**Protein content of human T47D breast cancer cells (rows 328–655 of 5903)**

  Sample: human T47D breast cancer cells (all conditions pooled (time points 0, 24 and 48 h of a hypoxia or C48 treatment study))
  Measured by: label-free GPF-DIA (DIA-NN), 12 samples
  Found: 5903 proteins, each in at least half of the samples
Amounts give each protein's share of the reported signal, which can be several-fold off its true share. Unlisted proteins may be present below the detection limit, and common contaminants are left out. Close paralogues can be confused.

PEBP1: 0.051%; NPEPPS: 0.051%; ATP5PB: 0.051%; PRDX5: 0.051%; GLO1: 0.051%; CORO1B: 0.051%; RAB7A: 0.05%; ASS1: 0.05%; RPS15A: 0.05%; ARCN1: 0.05%; ADK: 0.05%; ETFB: 0.049%; RPL9: 0.049%; TRPS1: 0.049%; HSD17B12: 0.049%; TMED10: 0.049%; ATP5PD: 0.049%; PRPF19: 0.049%; PSMD2: 0.049%.
PDHB: 0.048%; RPL10: 0.048%; FBL: 0.048%; HNRNPL: 0.048%; SRSF6: 0.048%; CNDP2: 0.048%; RUVBL2: 0.048%; ATP1A1: 0.048%; SRSF7: 0.047%; DLST: 0.047%; HNRNPR: 0.047%; GPI: 0.047%; PUF60: 0.047%; TP53I3: 0.047%; COPA: 0.047%; CBR1: 0.047%; OTUB1: 0.047%; CYCS: 0.047%; CACYBP: 0.047%.
PCBP1: 0.046%; RARS1: 0.046%; ETF1: 0.046%; HK1: 0.046%; ARHGAP1: 0.046%; PSMB6: 0.046%; FLNA: 0.046%; DARS1: 0.045%; BLVRB: 0.045%; ECH1: 0.045%; CCT5: 0.045%; STT3A: 0.044%; ATP2A2: 0.044%; RPN2: 0.044%; FUBP1: 0.044%; ELAVL1: 0.044%; PDHA1: 0.044%; COPB1: 0.044%; BLVRA: 0.044%.
JPT2: 0.044%; RAB1B: 0.044%; FXR1: 0.044%; ARL3: 0.044%; ANXA7: 0.043%; EPRS1: 0.043%; ACTR3: 0.043%; DDB1: 0.043%; ALYREF: 0.043%; KARS1: 0.043%; SYNGR2: 0.043%; PSMA6: 0.043%; ANP32B: 0.042%; COPZ1: 0.042%; LARS1: 0.042%; NUDC: 0.042%; MT-ATP6: 0.042%; U2AF2: 0.042%; RPL29: 0.042%.
NUDT21: 0.042%; SLC3A2: 0.042%; HARS1: 0.042%; HMGB1: 0.042%; SFN: 0.041%; SLC25A6: 0.041%; MTCH2: 0.041%; PSMC2: 0.041%; PSMA1: 0.041%; RBM39: 0.041%; EIF2S2: 0.041%; DDX6: 0.04%; RPL13A: 0.04%; WDR1: 0.04%; TSTD1: 0.04%; SNRPGP15/SNRPG: 0.04%; H1-0: 0.04%; CHORDC1: 0.04%; ETFA: 0.04%.
H1-10: 0.04%; EIF4G1: 0.04%; IQGAP1: 0.04%; EFHD1: 0.04%; DYNC1H1: 0.04%; MYL12B/MYL12A: 0.04%; MCM5: 0.039%; VAT1: 0.039%; KHDRBS1: 0.039%; ILF3: 0.039%; ST13: 0.039%; TIMM13: 0.038%; PAFAH1B3: 0.038%; MATR3: 0.038%; HSPA4: 0.038%; ERP29: 0.038%; KRT7: 0.038%; HYOU1: 0.038%; SCD: 0.038%.
RPS17: 0.038%; DDT: 0.038%; DDX17: 0.038%; USP14: 0.038%; AARS1: 0.037%; CYB5R3: 0.037%; IARS1: 0.037%; EIF4A3: 0.037%; NDUFA4: 0.037%; BZW2: 0.037%; KPNA2: 0.037%; SEPTIN7: 0.037%; CUTA: 0.036%; RBMX: 0.036%; MTREX: 0.036%; PSMC5: 0.036%; ATP5MJ: 0.036%; PAFAH1B2: 0.036%; EIF3C: 0.036%.
TOMM70: 0.036%; TMPO: 0.036%; PSMC1: 0.036%; SNRPD3: 0.036%; ACTR2: 0.036%; G6PD: 0.035%; GOT2: 0.035%; SNRPD2: 0.035%; GNB2: 0.035%; ACTN1: 0.035%; PSMD11: 0.035%; KHSRP: 0.035%; TUBB2A: 0.035%; UBE2D3: 0.035%; TSFM: 0.035%; AK2: 0.035%; FDPS: 0.035%; VAPA: 0.035%; CDC37: 0.035%.
CTNNA1: 0.035%; HDHD5: 0.035%; SLC7A5: 0.035%; PPP1CA: 0.034%; RAC1: 0.034%; UNC45A: 0.034%; RNPEP: 0.034%; VPS35: 0.034%; MCTS1: 0.034%; TPD52L2: 0.034%; COPE: 0.034%; CPNE1: 0.034%; PSMA5: 0.034%; PSMD12: 0.034%; PHB1: 0.034%; EPHX1: 0.034%; SSR4: 0.034%; UQCRFS1: 0.033%; CTNND1: 0.033%.
BCAP31: 0.033%; TMA7: 0.033%; ARF5: 0.033%; NDUFB10: 0.033%; CAPN1: 0.033%; SNRPD1: 0.033%; PDIA6: 0.033%; PSMA3: 0.033%; SRM: 0.033%; SBDS: 0.033%; PDZK1: 0.033%; CYC1: 0.033%; FDFT1: 0.033%; DHX15: 0.033%; TMED2: 0.032%; UQCRC1: 0.032%; CYRIB: 0.032%; LMAN2: 0.032%; JUP: 0.032%.
RPS15: 0.032%; GARS1: 0.032%; SEPTIN11: 0.032%; DEK: 0.032%; GSPT1: 0.032%; EIF3G: 0.032%; HADHB: 0.032%; CDC42: 0.032%; EIF3E: 0.032%; VARS1: 0.031%; CPT1A: 0.031%; POTEI: 0.031%; DCTPP1: 0.031%; VCL: 0.031%; GFUS: 0.031%; IMMT: 0.031%; ILF2: 0.031%; RAB13: 0.031%; EWSR1: 0.031%.
PSMB2: 0.031%; EHD1: 0.031%; DDOST: 0.031%; SEPTIN9: 0.031%; PTMA: 0.031%; SF3B3: 0.031%; COASY: 0.031%; TACSTD2: 0.031%; PSMD3: 0.031%; REEP6: 0.03%; SUMO2: 0.03%; DLAT: 0.03%; ARL1: 0.03%; SNRNP70: 0.03%; CBX3: 0.03%; PDIA4: 0.03%; VDAC1: 0.03%; TXNDC5: 0.03%; NUCKS1: 0.03%.
HMGB2: 0.03%; PDAP1: 0.03%; PPM1G: 0.03%; PHB2: 0.03%; PPP2R1A: 0.03%; FHL2: 0.03%; MCM7: 0.03%; DUT: 0.03%; SKP1: 0.03%; DNAJB11: 0.03%; GET3: 0.03%; PSMB7: 0.03%; BOLA2: 0.029%; EIF3F: 0.029%; ATP5ME: 0.029%; PSMB1: 0.029%; CLU: 0.029%; PPP5C: 0.029%; PSMD13: 0.029%.
ACADVL: 0.029%; FKBP2: 0.029%; ALDH9A1: 0.029%; FARSB: 0.029%; EIF4A2: 0.029%; PABPC4: 0.029%; HM13: 0.029%; RAB6A: 0.029%; ALDH7A1: 0.029%; ZNF207: 0.029%; PNP: 0.029%; RTCB: 0.029%; PSMD5: 0.029%; TPT1: 0.028%; PSMA2: 0.028%; U2SURP: 0.028%; ABCF1: 0.028%; EIF3A: 0.028%; SRP9: 0.028%.
CLDN1: 0.028%; DCXR: 0.028%; NAPA: 0.028%; MCM2: 0.028%; NUMA1: 0.028%; TARS1: 0.028%; TXNDC17: 0.028%; TNKS1BP1: 0.028%; HADHA: 0.028%; PFKP: 0.028%; SSR1: 0.028%; SF3B1: 0.028%; CAPRIN1: 0.028%; PPA2: 0.027%; MUC1: 0.027%; PTBP3: 0.027%; EIF3B: 0.027%; ERLIN2: 0.027%; RAB2A: 0.027%.
HNRNPUL2: 0.027%; SLC25A1: 0.027%; CLIC3: 0.027%; SSB: 0.027%; PSMF1: 0.027%; GLUD1: 0.027%; TMEM97: 0.027%; CLTA: 0.027%; TNPO1: 0.027%; COX5A: 0.027%; GCN1: 0.027%; BUB3: 0.027%; PSMB5: 0.027%; HNRNPA0: 0.027%; SEC22B: 0.027%; CAND1: 0.027%; RALA: 0.026%; MRPL12: 0.026%; ESD: 0.026%.
SNX1: 0.026%; CAP1: 0.026%; SF3B2: 0.026%; NIPSNAP1: 0.026%; AP2M1: 0.026%; EIF3L: 0.026%; UQCR10: 0.026%; ACO2: 0.026%; TKFC: 0.026%; PLAA: 0.026%; AIMP1: 0.026%; XPO1: 0.026%; EIF1B/EIF1: 0.026%; GOT1: 0.026%; PIP4K2C: 0.026%; MCM3: 0.026%; SNRPB/SNRPN: 0.026%; UBQLN1: 0.026%; SRP14: 0.026%.
SNCG: 0.026%; HNRNPD: 0.026%; APEX1: 0.025%; FAF2: 0.025%; YWHAH: 0.025%.